# Schizosaccharomyces pombe gde1 (Glycerophosphocholine phosphodiesterase gde1)

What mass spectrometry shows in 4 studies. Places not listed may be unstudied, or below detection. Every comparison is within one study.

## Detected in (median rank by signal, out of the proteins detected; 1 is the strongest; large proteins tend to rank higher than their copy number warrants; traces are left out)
- cultured cells	#1100 of 3000 (2 studies, 1000 to 1300)

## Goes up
- phosphate-free medium for 4 h vs before starvation — Schizosaccharomyces pombe whole-cell lysates — 2.5-fold
- phosphate-free medium for 8 h vs before starvation — Schizosaccharomyces pombe whole-cell lysates — 6.3-fold
- phosphate-free medium for 12 h vs before starvation — Schizosaccharomyces pombe whole-cell lysates — 7.9-fold
- phosphate-free medium for 24 h vs before starvation — Schizosaccharomyces pombe whole-cell lysates — 8.5-fold
- phosphate starvation for 12 h vs phosphate-replete medium — culture medium of Schizosaccharomyces pombe cells grown in defined synthetic medium for 12 h — 2.4-fold (n=3)